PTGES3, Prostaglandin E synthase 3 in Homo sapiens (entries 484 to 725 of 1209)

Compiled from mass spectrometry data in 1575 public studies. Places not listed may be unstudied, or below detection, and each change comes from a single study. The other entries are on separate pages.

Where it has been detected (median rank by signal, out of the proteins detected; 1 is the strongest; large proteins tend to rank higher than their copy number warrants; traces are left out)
- SUM159PT cells	no. 650 of 5600 (6 studies, 200 to 850)
- MCF7-TR cells	no. 310 of 1300 (1 study)
- RT-112 cells	no. 440 of 2600 (2 studies, 21 to 870)
- activated CD4+ T cells	no. 520 of 3400 (1 study)
- stem cell-derived cardiomyocyte aggregates	no. 550 of 4000 (1 study)
- HSMM-C3 cells	no. 570 of 4100 (1 study)
- NCI-H1568 cells	no. 760 of 7200 (1 study)
- CuFi-5 cells	no. 540 of 3700 (1 study)
- luminal progenitor cells	no. 680 of 5800 (1 study)
- dermal interstitial fluid	no. 320 of 1300 (1 study)
- A549 cells (Homo sapiens with Influenza A virus)	no. 760 of 7100 (4 studies, 270 to 1300)
- iPSC-derived retinal pigment epithelium	no. 780 of 7600 (1 study)
- 1BR3-hTERT cells	no. 780 of 7400 (1 study)
- MOLT-4 cells	no. 670 of 5600 (2 studies, 340 to 1000)
- organotypic epidermis	no. 740 of 6700 (1 study)
- monocytes	no. 490 of 2900 (4 studies, 300 to 670)
- granulosa cells	no. 570 of 4000 (4 studies, 360 to 700)
- pancreatic duct-like organoids	no. 650 of 5200 (2 studies, 370 to 930)
- articular chondrocytes	no. 570 of 4000 (2 studies, 500 to 640)
- trophoblast stem cells	no. 650 of 5200 (2 studies, 220 to 1100)
- 451Lu cells	no. 570 of 4000 (1 study)
- CD8+ T cell clones	no. 480 of 2800 (1 study)
- DKFZ-BT66 cells	no. 690 of 5700 (1 study)
- H4 neuroglioma cells	no. 540 of 3500 (1 study)
- iPSC-derived astrocytes (Homo sapiens with JC polyomavirus)	no. 800 of 7600 (1 study)
- HepaRG cells	no. 430 of 2200 (3 studies, 430 to 500)
- HT-29 cells	no. 780 of 7100 (6 studies, 150 to 1900)
- bronchial epithelial cells	no. 560 of 3700 (3 studies, 440 to 630)
- myocardium	no. 720 of 6000 (1 study)
- prostate	no. 470 of 2500 (4 studies, 370 to 1500)
- appendix	no. 420 of 2000 (1 study)
- medulla oblongata	no. 510 of 2900 (1 study)
- ACH-3P cells	no. 480 of 2600 (1 study)
- sensorimotor cortex	no. 530 of 3200 (1 study)
- A549 cells (Homo sapiens with Simian adenovirus Y25 with Severe acute respiratory syndrome coronavirus 2)	no. 760 of 6400 (1 study)
- NALM-6 cells	no. 860 of 8100 (1 study)
- glioblastoma primary cells	no. 540 of 3200 (1 study)
- HCCLM3 cells	no. 730 of 5800 (1 study)
- UMRC-2 cells	no. 470 of 2400 (1 study)
- middle temporal gyrus	no. 550 of 3200 (1 study)
- 786-O cells	no. 420 of 1900 (2 studies, 230 to 610)
- SGBS preadipocytes	no. 490 of 2600 (1 study)
- LN-229 cells	no. 430 of 2000 (2 studies)
- skeletal muscle fibers	no. 450 of 2200 (3 studies, 370 to 1300)
- kidney tubules	no. 690 of 5000 (1 study)
- pancreatic stroma	no. 440 of 2000 (1 study)
- tear fluid and conjunctival cells	no. 320 of 1100 (1 study)
- KBM-7 cells	no. 860 of 7500 (1 study)
- EGI-1 cells	no. 750 of 5800 (1 study)
- peripheral blood AML blasts	no. 740 of 5500 (1 study)
- U-87 MG cells	no. 710 of 5200 (4 studies, 360 to 1400)
- peripheral blood mononuclear cells	no. 760 of 5900 (5 studies, 290 to 2100)
- tear fluid	no. 520 of 2700 (6 studies, 350 to 920)
- femoral artery	no. 610 of 3600 (1 study)
- iPS cells	no. 580 of 3400 (5 studies, 170 to 790)
- prostate tumor xenograft	no. 390 of 1500 (1 study)
- hippocampal graft (Homo sapiens with Mus musculus)	no. 880 of 7600 (1 study)
- BT-474 cells	no. 780 of 5800 (4 studies, 110 to 1300)
- skin mast cells	no. 550 of 2900 (1 study)
- Caco-2 cells (Homo sapiens with Severe acute respiratory syndrome coronavirus 2)	no. 730 of 5100 (4 studies, 470 to 1100)
- KM12 cells	no. 760 of 5500 (2 studies, 360 to 1200)
- HEK293T cells (Homo sapiens with Human immunodeficiency virus 2)	no. 290 of 820 (1 study)
- white matter	no. 460 of 2000 (6 studies, 150 to 1800)
- paraganglioma	no. 610 of 3500 (1 study)
- HCT-15 cells	no. 800 of 5900 (2 studies, 380 to 1200)
- WM-266-4 cells	no. 520 of 2500 (1 study)
- urinary bladder	no. 580 of 3100 (2 studies, 570 to 590)
- A549-hACE2 cells (Homo sapiens with Severe acute respiratory syndrome coronavirus 2)	no. 860 of 6700 (1 study)
- A549-hACE2 cells	no. 860 of 6700 (1 study)
- MCF7 and T47D cells	no. 910 of 7400 (1 study)
- ileum	no. 630 of 3500 (1 study)
- bone marrow stromal cells	no. 560 of 2800 (2 studies, 520 to 600)
- tonsil	no. 640 of 3600 (2 studies, 470 to 800)
- pericytes	no. 860 of 6500 (1 study)
- induced regulatory T cells	no. 630 of 3500 (1 study)
- SNU-C5 cells (Homo sapiens with Escherichia coli)	no. 1000 of 9100 (1 study)
- liver	no. 730 of 4700 (20 studies, middle half 580 to 1200)
- thyroid	no. 470 of 1900 (3 studies, 300 to 820)
- Burkitt lymphoma tumor	no. 750 of 4900 (1 study)
- brainstem	no. 680 of 4000 (1 study)
- meninges	no. 610 of 3100 (1 study)
- carotid atherosclerotic plaque	no. 720 of 4400 (1 study)
- monocytes (Homo sapiens with Zika virus)	no. 580 of 2800 (1 study)
- coronary artery smooth muscle cells	no. 660 of 3600 (2 studies, 620 to 700)
- frontal cortex	no. 650 of 3500 (6 studies, 230 to 1200)
- amnion	no. 500 of 2100 (1 study)
- ascending colon	no. 520 of 2300 (1 study)
- C3A cells	no. 640 of 3400 (1 study)
- colon mucosa	no. 670 of 3700 (4 studies, 470 to 1100)
- bladder cancer cell lines	no. 760 of 4900 (1 study)
- MDA-MB-468 cells	no. 820 of 5600 (5 studies, 320 to 1000)
- Calu-3 cells	no. 950 of 7400 (2 studies, 290 to 1600)
- olfactory bulb	no. 610 of 3000 (2 studies, 480 to 740)
- Purkinje cells	no. 650 of 3400 (1 study)
- lung tumor	no. 770 of 4700 (5 studies, 270 to 2100)
- pancreatic ductal adenocarcinoma cells	no. 420 of 1400 (1 study)
- infrarenal aorta	no. 540 of 2300 (1 study)
- LNCaP AI cells	no. 920 of 6700 (1 study)
- SNU-C5 cells	no. 1000 of 8000 (1 study)
- intestine	no. 530 of 2200 (1 study)
- CHME3 cells	no. 700 of 3800 (1 study)
- BT-20 cells	no. 890 of 6000 (2 studies, 210 to 1600)
- pancreatic tumor epithelium	no. 650 of 3200 (1 study)
- glomeruli	no. 710 of 3800 (2 studies, 600 to 820)
- MRC-5 cells	no. 680 of 3500 (3 studies, 260 to 1600)
- blood	no. 670 of 3400 (1 study)
- H1792 cells	no. 620 of 2900 (1 study)
- SW1710 cells	no. 580 of 2500 (1 study)
- anterior lens capsule	no. 850 of 5500 (1 study)
- metastatic tumor	no. 530 of 2100 (1 study)
- synovial fibroblasts	no. 740 of 4100 (2 studies, 590 to 890)
- myoblasts	no. 600 of 2700 (2 studies, 540 to 670)
- dermal microvascular endothelial cells	no. 950 of 6700 (2 studies, 170 to 1700)
- semen	no. 490 of 1800 (1 study)
- triple-negative breast cancer cells	no. 560 of 2300 (1 study)
- LNCaP-abl cells	no. 510 of 1900 (1 study)
- cancer cell lines	no. 990 of 6900 (2 studies, 800 to 1200)
- lymph node	no. 530 of 2000 (1 study)
- cerebral cortex	no. 880 of 5500 (5 studies, 540 to 920)
- subcutaneous adipose tissue	no. 750 of 3900 (3 studies, 540 to 960)
- mesenchymal stem cells	no. 820 of 4800 (4 studies, 480 to 1100)
- ReN-derived astrocytes	no. 580 of 2300 (1 study)
- embryo	no. 410 of 1200 (1 study)
- placenta	no. 480 of 1600 (3 studies, 340 to 1000)
- platelets	no. 690 of 3300 (6 studies, 410 to 920)
- interventricular septum	no. 890 of 5400 (1 study)
- kidney tubular epithelial cells	no. 1200 of 9200 (1 study)
- colon	no. 800 of 4300 (9 studies, middle half 520 to 1000)
- RH36 cells	no. 800 of 4300 (1 study)
- 92-1 cells	no. 660 of 2900 (1 study)
- testis	no. 770 of 3900 (2 studies, 620 to 910)
- skin tumor	no. 990 of 6500 (1 study)
- osteosarcoma cells	no. 1000 of 7100 (1 study)
- myoblasts (Homo sapiens with Zika virus)	no. 710 of 3300 (1 study)
- exocrine pancreas parenchyma	no. 610 of 2500 (1 study)
- adipose tissue mast cells	no. 680 of 3000 (1 study)
- honeycomb cyst airway	no. 740 of 3500 (1 study)
- brainstem organoids	no. 680 of 3000 (1 study)
- seminal plasma	no. 350 of 780 (1 study)
- fibroblasts (Homo sapiens with human cytomegalovirus)	no. 1000 of 6600 (1 study)
- epidermis	no. 570 of 2100 (4 studies, 410 to 860)
- bone marrow reticulocytes	no. 530 of 1700 (1 study)
- chorionic villus	no. 330 of 680 (1 study)
- blood neutrophils	no. 750 of 3500 (10 studies, middle half 570 to 860)
- 3D intestinal model	no. 420 of 1100 (1 study)
- kidney	no. 710 of 3100 (8 studies, middle half 590 to 1100)
- dorsolateral prefrontal cortex	no. 680 of 2800 (1 study)
- cortical organoids	no. 890 of 4800 (5 studies, 240 to 3000)
- skin fibroblasts	no. 830 of 4100 (8 studies, middle half 390 to 1500)
- brown adipocytes	no. 720 of 3100 (1 study)
- HEK293T cells (Homo sapiens with Human immunodeficiency virus 1)	no. 370 of 800 (1 study)
- BT12 cells	no. 640 of 2400 (1 study)
- iPSC-derived podocytes	no. 770 of 3400 (1 study)
- red blood cells	no. 380 of 840 (3 studies, 370 to 410)
- ventricular zone	no. 670 of 2600 (1 study)
- HLE-B3 cells	no. 900 of 4600 (1 study)
- pancreatic islets	no. 910 of 4700 (3 studies, 590 to 1800)
- left atrium	no. 970 of 5300 (1 study)
- IMR-90 cells	no. 1200 of 7500 (1 study)
- patient-derived tumoroids	no. 1100 of 6600 (1 study)
- pelvis bone marrow	no. 1000 of 5500 (1 study)
- gingival crevicular fluid	no. 400 of 880 (1 study)
- OCI-Ly1 cells	no. 1200 of 7900 (1 study)
- heart left ventricle	no. 1000 of 5500 (3 studies, 950 to 3000)
- SET-2 cells	no. 1000 of 5900 (1 study)
- glioblastoma	no. 800 of 3400 (8 studies, middle half 420 to 910)
- olfactory mucosa	no. 780 of 3300 (1 study)
- iPSC-derived cardiomyocytes	no. 930 of 4600 (8 studies, middle half 500 to 1500)
- right atrial appendage	no. 860 of 3900 (1 study)
- KM12L4a cells	no. 1000 of 5600 (1 study)
- BT-549 cells	no. 1100 of 5900 (4 studies, 160 to 1300)
- retinal pigment epithelium	no. 1200 of 7100 (1 study)
- adrenal gland	no. 1100 of 6300 (3 studies, 680 to 1500)
- regulatory T cells	no. 770 of 3100 (1 study)
- articular cartilage	no. 860 of 3800 (2 studies, 430 to 1300)
- iPSC-derived neuronal cells	no. 1200 of 7600 (1 study)
- skull	no. 910 of 4200 (2 studies, 890 to 930)
- esophageal epithelium	no. 700 of 2500 (1 study)
- pheochromocytoma cells	no. 850 of 3600 (1 study)
- menstrual blood-derived mesenchymal stem cells	no. 510 of 1300 (1 study)
- naive pluripotent stem cells	no. 930 of 4300 (1 study)
- epidermal keratinocytes	no. 770 of 2900 (3 studies, 430 to 1500)
- CD3+ T cells	no. 800 of 3100 (1 study)
- diffuse intrinsic pontine glioma cells	no. 730 of 2600 (1 study)
- pancreas	no. 950 of 4400 (4 studies, 690 to 1000)
- BPH1 cells	no. 570 of 1600 (1 study)
- MKN45 cells	no. 720 of 2400 (1 study)
- TEX cells	no. 1200 of 6800 (1 study)
- skull bone marrow	no. 960 of 4300 (1 study)
- breast	no. 950 of 4200 (4 studies, 820 to 1100)
- T2 cells	no. 1000 of 4700 (1 study)
- cortical plate	no. 740 of 2600 (1 study)
- GSC456 glioblastoma stem cells	no. 1200 of 7000 (1 study)
- skin	no. 870 of 3400 (11 studies, middle half 710 to 1100)
- myotubes	no. 740 of 2500 (3 studies, 340 to 910)
- A549 cells (Homo sapiens with Human adenovirus C serotype 5)	no. 1100 of 5600 (1 study)
- Expi293F cells	no. 860 of 3400 (1 study)
- Tig120 fibroblasts	no. 880 of 3500 (1 study)
- PEO1 cells	no. 1200 of 6300 (1 study)
- left ventricle	no. 1100 of 5000 (5 studies, 570 to 1800)
- intervertebral disc (Homo sapiens with Mycobacterium tuberculosis)	no. 560 of 1400 (1 study)
- COR-L24 cells	no. 1400 of 8500 (1 study)
- left ventricle myocardium	no. 780 of 2700 (3 studies, 540 to 1100)
- HFE cells	no. 620 of 1700 (1 study)
- CD4+ T cells	no. 1100 of 5200 (4 studies, 180 to 2300)
- HFE145 cells	no. 740 of 2400 (1 study)
- SCaBER cells	no. 1100 of 5400 (1 study)
- colon submucosa/wall	no. 840 of 3000 (1 study)
- maternal-fetal contact region	no. 540 of 1200 (1 study)
- 3D intestinal model (Homo sapiens with Entamoeba histolytica)	no. 540 of 1200 (1 study)
- placental villi (Homo sapiens with Zika virus)	no. 880 of 3200 (1 study)
- differentiated neural progenitor cells	no. 1200 of 5900 (1 study)
- UPMD2 cells	no. 880 of 3200 (1 study)
- UPMM3 cells	no. 890 of 3200 (1 study)
- mitral valve	no. 850 of 3000 (1 study)
- prefrontal cortex	no. 1100 of 5000 (2 studies, 530 to 1700)
- liver spheroids	no. 960 of 3700 (2 studies, 690 to 1200)
- giant cell tumor of bone cells	no. 1300 of 7000 (1 study)
- SNU-475 cells	no. 510 of 1000 (1 study)
- cancer-associated fibroblasts	no. 1300 of 6700 (2 studies, 140 to 2500)
- Huh7 cells (Homo sapiens with MERS coronavirus)	no. 1300 of 6900 (1 study)
- acute myeloid leukemia cells	no. 1000 of 4300 (1 study)
- type 2 skeletal muscle fibers	no. 700 of 1900 (1 study)
- HFFF-TERT fibroblasts (Homo sapiens with human cytomegalovirus)	no. 1200 of 5800 (1 study)
- anus	no. 810 of 2600 (1 study)
- chorionic villi	no. 630 of 1500 (1 study)
- premotor cortex	no. 980 of 3700 (1 study)
- cervical squamous cell carcinoma cells	no. 1300 of 6300 (1 study)
- C-28/I2 cells	no. 1000 of 3800 (1 study)
- synovial membrane	no. 1400 of 7000 (1 study)
- CD4+ CAR-T cells	no. 1200 of 5100 (1 study)
- VM-Cub-1 cells	no. 810 of 2400 (1 study)
- small airway	no. 850 of 2600 (1 study)
- osteoblasts	no. 1400 of 7100 (1 study)
- esophagus	no. 780 of 2100 (5 studies, 380 to 1400)
- skeletal muscle myotubes	no. 990 of 3400 (2 studies, 680 to 1300)
- sputum	no. 800 of 2200 (2 studies, 520 to 1100)
- sweat	no. 520 of 920 (2 studies, 510 to 530)
- placental villi	no. 970 of 3200 (1 study)
- glioblastoma stem cells	no. 930 of 2900 (2 studies, 350 to 1500)
- Huh7 cells (Homo sapiens with SARS coronavirus)	no. 1400 of 6500 (1 study)
- coronary artery	no. 510 of 880 (1 study)